Human iPSCs after one day of doxycycline-induced NEUROG3 expression compared with uninduced cells [1-321 of 643]

Human iPSCs carrying a doxycycline-inducible neurogenin-3 (NEUROG3) transgene were compared one day after induction with the same cells before induction. Neurogenin-3 is a proneural transcription factor whose forced expression drives iPSCs toward a neuronal fate. Both time points were grown in the same stem-cell medium, with doxycycline added only for the induced cells.

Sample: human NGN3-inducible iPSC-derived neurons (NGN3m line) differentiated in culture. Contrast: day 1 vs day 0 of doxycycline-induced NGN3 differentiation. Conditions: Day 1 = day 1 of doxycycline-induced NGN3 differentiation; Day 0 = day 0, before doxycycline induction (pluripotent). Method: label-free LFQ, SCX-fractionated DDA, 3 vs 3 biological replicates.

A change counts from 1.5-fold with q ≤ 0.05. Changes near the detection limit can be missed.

Of 4422 proteins tested, 299 were higher and 344 lower in “Day 1” than in “Day 0”.

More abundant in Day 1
Neurofilament medium polypeptide (NEFM): 50×, 3/3 agree; Procollagen-lysine,2-oxoglutarate 5-dioxygenase 2 (PLOD2): 12×, 3/3 agree; Microtubule-associated protein 1A (MAP1A): 10×, 3/3 agree; Collagen alpha-1(VI) chain (COL6A1): 8.1×, 3/3 agree; Transgelin-3 (TAGLN3): 7.7×, 3/3 agree; VWFA and cache domain-containing protein 1 (CACHD1): 7.4×, 3/3 agree; Numb-like protein (NUMBL): 7×, 3/3 agree; Heat shock-related 70 kDa protein 2 (HSPA2): 6.7×, 3/3 agree; Glycine amidinotransferase, mitochondrial (GATM): 5.8×, 3/3 agree; Anillin (ANLN): 5.6×, 3/3 agree; Protein PIMREG (PIMREG): 5.2×, 3/3 agree; [F-actin]-monooxygenase MICAL1 (MICAL1): 4.8×, 3/3 agree; Cyclin-dependent kinase 6 (CDK6): 4.6×, 3/3 agree; Histone H2A.V (H2AZ2/H2AZ1): 4.5×, 3/3 agree; Nestin (NES): 4.4×, 3/3 agree; Aldo-keto reductase family 1 member B1 (AKR1B1): 4.2×, 3/3 agree; Tumor protein p53-inducible protein 11 (TP53I11): 4.2×, 3/3 agree; F-box only protein 22 (FBXO22): 4.2×, 3/3 agree; Myosin phosphatase Rho-interacting protein (MPRIP): 4.1×, 3/3 agree; Filamin-C (FLNC): 4×, 3/3 agree; Armadillo repeat-containing X-linked protein 3 (ARMCX3): 3.7×, 3/3 agree; Small ribosomal subunit protein uS12 (RPS23): 3.7×, 3/3 agree; Retinol-binding protein 1 (RBP1): 3.7×, 3/3 agree; Serine-protein kinase ATM (ATM): 3.7×, 3/3 agree; LIM and cysteine-rich domains protein 1 (LMCD1): 3.4×, 3/3 agree; Lymphokine-activated killer T-cell-originated protein kinase (PBK): 3.4×, 3/3 agree.
Cyclin-dependent kinases regulatory subunit 2 (CKS2): 3.3×, 3/3 agree; Solute carrier family 12 member 2 (SLC12A2): 3.2×, 3/3 agree; Cyclin-dependent kinases regulatory subunit 1 (CKS1B): 3.1×, 3/3 agree; Sorbin and SH3 domain-containing protein 1 (SORBS1): 3.1×, 3/3 agree; BAR/IMD domain-containing adapter protein 2-like 1 (BAIAP2L1): 3.1×, 3/3 agree; Syntaxin-binding protein 1 (STXBP1): 3.1×, 3/3 agree; E3 ubiquitin-protein ligase NEDD4-like (NEDD4L): 3×, 3/3 agree; Acidic leucine-rich nuclear phosphoprotein 32 family member B (ANP32B): 3×, 3/3 agree; Cdc42 effector protein 4 (CDC42EP4): 3×, 3/3 agree; Core histone macro-H2A.2 (MACROH2A2): 3×, 3/3 agree; Vacuolar protein sorting-associated protein 18 homolog (VPS18): 2.9×, 3/3 agree; Cysteine and glycine-rich protein 2 (CSRP2): 2.9×, 3/3 agree; Argininosuccinate synthase (ASS1): 2.9×, 3/3 agree; High mobility group protein B2 (HMGB2): 2.9×, 3/3 agree; Actin-like protein 8 (ACTL8): 2.8×, 3/3 agree; Laminin subunit beta-1 (LAMB1): 2.8×, 3/3 agree; Small COPII coat GTPase SAR1A (SAR1A): 2.8×, 3/3 agree; Protein furry homolog-like (FRYL): 2.8×, 3/3 agree; Brain acid soluble protein 1 (BASP1): 2.7×, 3/3 agree; Holliday junction recognition protein (HJURP): 2.7×, 3/3 agree; Core-binding factor subunit beta (CBFB): 2.7×, 3/3 agree; Pleckstrin homology-like domain family B member 2 (PHLDB2): 2.7×, 3/3 agree; 3-hydroxy-3-methylglutaryl-coenzyme A reductase (HMGCR): 2.7×, 3/3 agree; BAR/IMD domain-containing adapter protein 2 (BAIAP2): 2.7×, 3/3 agree; Cadherin-2 (CDH2): 2.6×, 3/3 agree; CD9 antigen (CD9): 2.6×, 3/3 agree.
Isopentenyl-diphosphate Delta-isomerase 1 (IDI1): 2.6×, 3/3 agree; MAP kinase-activated protein kinase 2 (MAPKAPK2): 2.5×, 3/3 agree; MAGUK p55 subfamily member 7 (MPP7): 2.5×, 3/3 agree; Myristoylated alanine-rich C-kinase substrate (MARCKS): 2.5×, 3/3 agree; Formin-like protein 2 (FMNL2): 2.5×, 3/3 agree; Protein C10 (C12orf57): 2.5×, 3/3 agree; Programmed cell death protein 4 (PDCD4): 2.5×, 3/3 agree; Protein SET (SET/SETSIP): 2.4×, 3/3 agree; Ligand-dependent nuclear receptor-interacting factor 1 (LRIF1): 2.4×, 3/3 agree; Protein O-glucosyltransferase 2 (POGLUT2): 2.4×, 3/3 agree; Heat shock 70 kDa protein 6 (HSPA6/HSPA7): 2.4×, 3/3 agree; Integral membrane protein 2B (ITM2B): 2.4×, 3/3 agree; Medium-chain acyl-CoA ligase ACSF2, mitochondrial (ACSF2): 2.4×, 3/3 agree; Quinone oxidoreductase PIG3 (TP53I3): 2.4×, 3/3 agree; Protein AF1q (MLLT11): 2.3×, 3/3 agree; Prolyl endopeptidase (PREP): 2.3×, 3/3 agree; Serine/threonine-protein kinase greatwall (MASTL): 2.3×, 3/3 agree; Telomeric repeat-binding factor 2-interacting protein 1 (TERF2IP): 2.3×, 3/3 agree; Isoaspartyl peptidase/L-asparaginase (ASRGL1): 2.3×, 3/3 agree; Transcription factor 12 (TCF12): 2.3×, 3/3 agree; Unconventional myosin-XVIIIa (MYO18A): 2.2×, 3/3 agree; Costars family protein ABRACL (ABRACL): 2.2×, 3/3 agree; Septin-11 (SEPTIN11): 2.2×, 3/3 agree; Heat shock protein beta-1 (HSPB1): 2.2×, 3/3 agree; Annexin A5 (ANXA5): 2.2×, 3/3 agree; Lanosterol 14-alpha demethylase (CYP51A1): 2.1×, 3/3 agree.
RNA-binding protein Musashi homolog 1 (MSI1): 2.1×, 3/3 agree; Choline/ethanolamine transporter FLVCR1 (FLVCR1): 2.1×, 3/3 agree; Vacuolar protein sorting-associated protein 29 (VPS29): 2.1×, 3/3 agree; Tubulin alpha-4A chain (TUBA4A): 2.1×, 3/3 agree; RNA-binding protein MEX3B (MEX3B): 2.1×, 3/3 agree; NADH dehydrogenase [ubiquinone] iron-sulfur protein 2, mitochondrial (NDUFS2): 2.1×, 3/3 agree; Replication termination factor 2 (RTF2): 2.1×, 3/3 agree; Protein phosphatase inhibitor 2 (PPP1R2/PPP1R2B): 2.1×, 3/3 agree; Bromodomain adjacent to zinc finger domain protein 1A (BAZ1A): 2.1×, 3/3 agree; Kinesin light chain 2 (KLC2): 2.1×, 3/3 agree; E3 ubiquitin-protein ligase ARIH2 (ARIH2): 2.1×, 3/3 agree; Palladin (PALLD): 2.1×, 3/3 agree; UDP-N-acetylhexosamine pyrophosphorylase (UAP1): 2×, 3/3 agree; Adenosine 5'-monophosphoramidase HINT1 (HINT1): 2×, 3/3 agree; PEST proteolytic signal-containing nuclear protein (PCNP): 2×, 3/3 agree; Phosphatidylinositol-3-phosphatase SAC1 (SACM1L): 2×, 3/3 agree; BAG family molecular chaperone regulator 3 (BAG3): 2×, 3/3 agree; La-related protein 7 (LARP7): 2×, 3/3 agree; ADP-ribosylation factor-like protein 8A (ARL8A): 2×, 3/3 agree; Reticulocalbin-1 (RCN1): 2×, 3/3 agree; Protein Dr1 (DR1): 2×, 3/3 agree; Serine/arginine-rich splicing factor 3 (SRSF3): 2×, 3/3 agree; Protein Hikeshi (HIKESHI): 2×, 3/3 agree; Ras-related protein Rab-5B (RAB5B): 2×, 3/3 agree; Lysosomal acid glucosylceramidase (GBA1): 2×, 3/3 agree; Fatty acid-binding protein, heart (FABP3): 2×, 3/3 agree.

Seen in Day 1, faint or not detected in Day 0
Neurogenin-3 (NEUROG3): 3/3 replicates; Histone H3.2 (H3C15): 3/3 replicates; Histone H3.1 (H3C1): 3/3 replicates; Sushi domain-containing protein 2 (SUSD2): 3/3 replicates; E3 ubiquitin-protein ligase PDZRN3 (PDZRN3): 3/3 replicates; Eukaryotic translation initiation factor 1b (EIF1B): 3/3 replicates; Uncharacterized protein C4orf50 (C4orf50): 3/3 replicates; BTB/POZ domain-containing protein KCTD9 (KCTD9): 3/3 replicates; Protein CBFA2T2 (CBFA2T2): 3/3 replicates; Golgi-associated plant pathogenesis-related protein 1 (GLIPR2): 3/3 replicates; Poly(rC)-binding protein 4 (PCBP4): 3/3 replicates; Aldo-keto reductase family 1 member C2 (AKR1C2/AKR1C1): 3/3 replicates; Neurofilament light polypeptide (NEFL): 3/3 replicates; Telomerase RNA component interacting RNase (TRIR): 3/3 replicates.
Neurocalcin-delta (NCALD): 3/3 replicates; Programmed cell death protein 6 (PDCD6): 3/3 replicates; Ribosomal protein eL22-like (RPL22L1): 3/3 replicates; Selenoprotein M (SELENOM): 3/3 replicates; Nuclear envelope pore membrane protein POM 121 (POM121): 3/3 replicates; Doublecortin (DCX): 3/3 replicates; Transcription factor COE2 (EBF2): 3/3 replicates; Sodium-dependent neutral amino acid transporter B(0)AT2 (SLC6A15): 3/3 replicates; Syndecan-2 (SDC2): 3/3 replicates; 5'-nucleotidase domain-containing protein 2 (NT5DC2): 3/3 replicates; RNA binding motif protein, X-linked-like-1 (RBMXL1): 3/3 replicates; Insulin-like growth factor-binding protein-like 1 (IGFBPL1): 3/3 replicates; Rho-related GTP-binding protein RhoN (RND2): 3/3 replicates; Neuronal pentraxin-1 (NPTX1): 3/3 replicates.
ELAV-like protein 3 (ELAVL3): 3/3 replicates; PH and SEC7 domain-containing protein 3 (PSD3): 3/3 replicates; Proline-rich AKT1 substrate 1 (AKT1S1): 3/3 replicates; Ras-related protein Rab-3D (RAB3D): 3/3 replicates; PDZ and LIM domain protein 4 (PDLIM4): 3/3 replicates; Histone deacetylase complex subunit SAP30 (SAP30): 3/3 replicates; Metaxin-3 (MTX3): 3/3 replicates; Centrin-2 (CETN2): 3/3 replicates; M-phase inducer phosphatase 2 (CDC25B): 3/3 replicates; Vasorin (VASN): 3/3 replicates; Delta-like protein 1 (DLL1): 3/3 replicates.

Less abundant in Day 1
Cingulin-like protein 1 (CGNL1): 20×, 3/3 agree; Vertnin (VRTN): 8.9×, 3/3 agree; Inactive tyrosine-protein kinase transmembrane receptor ROR1 (ROR1): 8.2×, 3/3 agree; Neuroblast differentiation-associated protein AHNAK (AHNAK): 5.8×, 3/3 agree; Cadherin-1 (CDH1): 5.3×, 3/3 agree; Desmoglein-2 (DSG2): 4.9×, 3/3 agree; DNA (cytosine-5)-methyltransferase 3B (DNMT3B): 4.6×, 3/3 agree; Probable E3 ubiquitin-protein ligase IRF2BPL (IRF2BPL): 4.4×, 3/3 agree; Zinc finger and SCAN domain-containing protein 10 (ZSCAN10): 4.2×, 2/2 agree; Utrophin (UTRN): 4.2×, 3/3 agree; Zinc finger protein 483 (ZNF483): 4.1×, 3/3 agree; Integrin beta-5 (ITGB5): 4.1×, 3/3 agree; Receptor tyrosine-protein kinase erbB-2 (ERBB2): 4.1×, 3/3 agree; Sequestosome-1 (SQSTM1): 4×, 3/3 agree; Small nuclear ribonucleoprotein E (SNRPE): 3.9×, 3/3 agree; Podocalyxin (PODXL): 3.6×, 3/3 agree; Epithelial cell adhesion molecule (EPCAM): 3.5×, 3/3 agree; Occludin (OCLN): 3.3×, 2/2 agree; Tyrosine-protein kinase Lck (LCK): 3.3×, 2/2 agree; Long-chain fatty acid transport protein 2 (SLC27A2): 3.3×, 3/3 agree; Sal-like protein 2 (SALL2): 3.2×, 3/3 agree; Heme oxygenase 1 (HMOX1): 3.1×, 2/2 agree.
Epiplakin (EPPK1): 3.1×, 3/3 agree; CD166 antigen (ALCAM): 3×, 3/3 agree; RNA-binding protein with multiple splicing 2 (RBPMS2): 3×, 3/3 agree; Integrin alpha-6 (ITGA6): 2.9×, 3/3 agree; Junction plakoglobin (JUP): 2.9×, 3/3 agree; Sortilin-related receptor (SORL1): 2.8×, 3/3 agree; Plectin (PLEC): 2.8×, 3/3 agree; DNA-directed RNA polymerase III subunit RPC7 (POLR3G): 2.8×, 3/3 agree; Amyloid-beta precursor protein (APP): 2.8×, 3/3 agree; Dystroglycan 1 (DAG1): 2.7×, 3/3 agree; Breast cancer anti-estrogen resistance protein 1 (BCAR1): 2.7×, 2/2 agree; Lysine-specific demethylase 2B (KDM2B): 2.6×, 3/3 agree; Synaptic vesicle membrane protein VAT-1 homolog-like (VAT1L): 2.6×, 3/3 agree; 18S rRNA (guanine-N(7))-methyltransferase (BUD23): 2.6×, 3/3 agree; Lactadherin (MFGE8): 2.5×, 3/3 agree; Uracil-DNA glycosylase (UNG): 2.5×, 3/3 agree; Integral membrane protein 2C (ITM2C): 2.5×, 3/3 agree; Glutamine--fructose-6-phosphate aminotransferase [isomerizing] 2 (GFPT2): 2.5×, 3/3 agree; Visinin-like protein 1 (VSNL1): 2.5×, 3/3 agree; Thy-1 membrane glycoprotein (THY1): 2.4×, 3/3 agree; Ataxin-10 (ATXN10): 2.4×, 3/3 agree; Annexin A1 (ANXA1): 2.4×, 3/3 agree.
Surfeit locus protein 6 (SURF6): 2.4×, 3/3 agree; Acyl-coenzyme A thioesterase 1 (ACOT1/ACOT2): 2.4×, 2/2 agree; SH3 and multiple ankyrin repeat domains protein 2 (SHANK2): 2.4×, 2/2 agree; Arpin (C15orf38-AP3S2): 2.4×, 3/3 agree; Nuclear pore membrane glycoprotein 210 (NUP210): 2.4×, 3/3 agree; PR domain zinc finger protein 14 (PRDM14): 2.4×, 3/3 agree; Gap junction alpha-1 protein (GJA1): 2.3×, 3/3 agree; Kelch-like protein 7 (KLHL7): 2.3×, 3/3 agree; Lysine-specific demethylase 4A (KDM4A): 2.3×, 3/3 agree; Cingulin (CGN): 2.3×, 3/3 agree; Paxillin (PXN): 2.3×, 3/3 agree; Galectin-3-binding protein (LGALS3BP): 2.3×, 3/3 agree; Cationic amino acid transporter 3 (SLC7A3): 2.3×, 3/3 agree; Telomeric repeat-binding factor 1 (TERF1): 2.3×, 3/3 agree; Calponin-1 (CNN1): 2.3×, 3/3 agree; Serine/threonine-protein kinase N1 (PKN1): 2.2×, 3/3 agree; Programmed cell death protein 2 (PDCD2): 2.2×, 3/3 agree; Transferrin receptor protein 1 (TFRC): 2.2×, 3/3 agree; Tyrosine-protein phosphatase non-receptor type 13 (PTPN13): 2.2×, 3/3 agree; Cell division cycle-associated 7-like protein (CDCA7L): 2.2×, 3/3 agree; LINE-1 type transposase domain-containing protein 1 (L1TD1): 2.2×, 3/3 agree; E3 ubiquitin-protein ligase ZNF598 (ZNF598): 2.2×, 3/3 agree.
Mitochondrial amidoxime-reducing component 1 (MTARC1): 2.1×, 2/2 agree; Cytochrome c oxidase subunit 2 (MT-CO2): 2.1×, 3/3 agree; U2 small nuclear ribonucleoprotein B'' (SNRPB2): 2.1×, 3/3 agree; Plakophilin-2 (PKP2): 2.1×, 3/3 agree; General transcription factor II-I (GTF2I): 2.1×, 3/3 agree; Rootletin (CROCC): 2.1×, 2/2 agree; Transcription intermediary factor 1-alpha (TRIM24): 2.1×, 3/3 agree; Mitotic checkpoint serine/threonine-protein kinase BUB1 beta (BUB1B): 2.1×, 3/3 agree; Ras GTPase-activating-like protein IQGAP2 (IQGAP2): 2×, 3/3 agree; Calpain-2 catalytic subunit (CAPN2): 2×, 3/3 agree; ATP-dependent DNA helicase Q5 (RECQL5): 2×, 3/3 agree; Choline transporter-like protein 2 (SLC44A2): 2×, 3/3 agree; GRB10-interacting GYF protein 1 (GIGYF1): 2×, 2/2 agree; Kinase D-interacting substrate of 220 kDa (KIDINS220): 2×, 2/2 agree; Spartin (SPART): 2×, 3/3 agree; Translation initiation factor eIF2 assembly protein (CDC123): 2×, 3/3 agree; Receptor-interacting serine/threonine-protein kinase 1 (RIPK1): 2×, 3/3 agree; Desmoplakin (DSP): 2×, 3/3 agree; Dynein axonemal assembly factor 5 (DNAAF5): 2×, 3/3 agree; Mid1-interacting protein 1 (MID1IP1): 2×, 2/2 agree; Serine/threonine-protein kinase Chk1 (CHEK1): 2×, 3/3 agree; Kinesin-like protein KIF23 (KIF23): 2×, 3/3 agree.
Cyclin-A2 (CCNA2): 2×, 3/3 agree; Nectin-2 (NECTIN2): 1.9×, 3/3 agree; Tyrosine-protein kinase Lyn (LYN): 1.9×, 3/3 agree; Dual specificity mitogen-activated protein kinase kinase 7 (MAP2K7): 1.9×, 3/3 agree; Nitric oxide-associated protein 1 (NOA1): 1.9×, 3/3 agree; Mitochondrial mRNA pseudouridine synthase RPUSD3 (RPUSD3): 1.9×, 2/2 agree; SPATS2-like protein (SPATS2L): 1.9×, 3/3 agree; Indoleamine 2,3-dioxygenase 1 (IDO1): 1.9×, 3/3 agree; Adhesion G protein-coupled receptor L2 (ADGRL2): 1.9×, 2/2 agree; U3 small nucleolar ribonucleoprotein protein IMP3 (IMP3): 1.9×, 3/3 agree; Syntaxin-4 (STX4): 1.9×, 3/3 agree; Obscurin-like protein 1 (OBSL1): 1.9×, 3/3 agree; Zinc finger protein 532 (ZNF532): 1.9×, 3/3 agree; Centrosome-associated protein ALMS1 (ALMS1): 1.9×, 3/3 agree; Tyrosine-protein phosphatase non-receptor type 14 (PTPN14): 1.9×, 2/2 agree; Na(+)/H(+) exchange regulatory cofactor NHE-RF1 (NHERF1): 1.9×, 3/3 agree.

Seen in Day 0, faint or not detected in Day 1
Sodium-coupled neutral amino acid symporter 2 (SLC38A2): 3/3 replicates; Metal cation symporter ZIP14 (SLC39A14): 3/3 replicates; Protocadherin-1 (PCDH1): 3/3 replicates; Connector enhancer of kinase suppressor of ras 2 (CNKSR2): 3/3 replicates; Pre-rRNA-processing protein TSR2 homolog (TSR2): 3/3 replicates; Protein kinase C alpha type (PRKCA): 3/3 replicates; Progestin and adipoQ receptor family member 4 (PAQR4): 3/3 replicates; Secreted frizzled-related protein 1 (SFRP1): 3/3 replicates.
Galectin-related protein (LGALSL): 3/3 replicates; Cadherin-3 (CDH3): 3/3 replicates; Forkhead box protein O1 (FOXO1): 3/3 replicates; Androgen receptor (AR): 3/3 replicates; Polyhomeotic-like protein 1 (PHC1): 3/3 replicates; ATP synthase subunit epsilon-like protein, mitochondrial (ATP5F1EP2/ATP5F1E): 3/3 replicates; Golgi SNAP receptor complex member 2 (GOSR2): 3/3 replicates; cAMP-dependent protein kinase type I-beta regulatory subunit (PRKAR1B): 3/3 replicates.
Isochorismatase domain-containing protein 2 (ISOC2): 3/3 replicates; Protein Jade-1 (JADE1): 3/3 replicates; Centrosomal protein of 135 kDa (CEP135): 3/3 replicates; Transcription factor Dp-1 (TFDP1): 3/3 replicates; Probable cysteine--tRNA ligase, mitochondrial (CARS2): 3/3 replicates; Sodium/potassium-transporting ATPase subunit alpha-2 (ATP1A2): 3/3 replicates; DCC-interacting protein 13-beta (APPL2): 3/3 replicates; FRAS1-related extracellular matrix protein 2 (FREM2): 3/3 replicates.
Secreted frizzled-related protein 2 (SFRP2): 3/3 replicates; Endonuclease III-like protein 1 (NTHL1): 3/3 replicates; Tubulin monoglutamylase TTLL4 (TTLL4): 3/3 replicates; Neuroligin-4, X-linked (NLGN4X/NLGN4Y): 3/3 replicates; Rhophilin-2 (RHPN2): 3/3 replicates; Clusterin (CLU): 3/3 replicates; Arf-GAP with SH3 domain, ANK repeat and PH domain-containing protein 3 (ASAP3): 3/3 replicates; Arf-GAP with Rho-GAP domain, ANK repeat and PH domain-containing protein 3 (ARAP3): 3/3 replicates.
NEDD4-binding protein 3 (N4BP3): 3/3 replicates; CREB-regulated transcription coactivator 1 (CRTC1): 3/3 replicates; Low-density lipoprotein receptor-related protein 8 (LRP8): 3/3 replicates; Lon protease homolog 2, peroxisomal (LONP2): 3/3 replicates; Leukocyte cell-derived chemotaxin 1 (CNMD): 3/3 replicates; Vascular endothelial growth factor receptor 1 (FLT1): 3/3 replicates; Homeobox protein NANOG (NANOG/NANOGP1/NANOGP8): 3/3 replicates; Vascular endothelial growth factor receptor 2 (KDR): 3/3 replicates.
Induced myeloid leukemia cell differentiation protein Mcl-1 (MCL1): 3/3 replicates; Semaphorin-6A (SEMA6A): 3/3 replicates; Grainyhead-like protein 2 homolog (GRHL2): 3/3 replicates; Methyltransferase-like 26 (METTL26): 3/3 replicates; Islet cell autoantigen 1 (ICA1): 3/3 replicates; Protocadherin Fat 1 (FAT1): 3/3 replicates; Zinc finger protein 768 (ZNF768): 3/3 replicates; SH3 domain-containing protein 19 (SH3D19): 3/3 replicates.
LIM domain transcription factor LMO4 (LMO4): 3/3 replicates; Interferon-related developmental regulator 1 (IFRD1): 3/3 replicates; Glucocorticoid-induced transcript 1 protein (GLCCI1): 3/3 replicates; Taperin (TPRN): 3/3 replicates; Laminin subunit beta-2 (LAMB2): 3/3 replicates; NK-tumor recognition protein (NKTR): 3/3 replicates; Splicing regulator ARVCF (ARVCF): 3/3 replicates; Methylsterol monooxygenase 1 (MSMO1): 3/3 replicates.
Versican core protein (VCAN): 3/3 replicates; Ubiquitin carboxyl-terminal hydrolase 44 (USP44): 3/3 replicates; Fibulin-1 (FBLN1): 3/3 replicates; Myc proto-oncogene protein (MYC): 3/3 replicates; Oxysterol-binding protein-related protein 1 (OSBPL1A): 3/3 replicates; Glypican-3 (GPC3): 3/3 replicates; Protein-L-isoaspartate O-methyltransferase domain-containing protein 2 (PCMTD2): 3/3 replicates; Extracellular matrix organizing protein FRAS1 (FRAS1): 3/3 replicates.
Plexin-B2 (PLXNB2): 3/3 replicates; Centrosome-associated protein 350 (CEP350): 3/3 replicates; Estradiol 17-beta-dehydrogenase 11 (HSD17B11): 3/3 replicates; 5-taurinomethyluridine-[tRNA] synthase subunit GTPB3, mitochondrial (GTPBP3): 3/3 replicates; Beta/gamma crystallin domain-containing protein 1 (CRYBG1): 3/3 replicates; Mitochondrial tRNA-specific 2-thiouridylase 1 (TRMU): 3/3 replicates; WD repeat-containing protein 35 (WDR35): 3/3 replicates; 5-taurinomethyluridine-[tRNA] synthase subunit MTO1, mitochondrial (MTO1): 3/3 replicates.
Transcriptional-regulating factor 1 (TRERF1): 3/3 replicates; Caspase recruitment domain-containing protein 11 (CARD11): 3/3 replicates.

Already after one day, epithelial junction and pluripotency-associated proteins such as CDH1, EPCAM, DSG2, OCLN, DNMT3B and ZSCAN10 fall. At the same time, NEFM, MAP1A, nestin and TAGLN3 rise. The induced transcription factor NEUROG3 itself is detected only after doxycycline.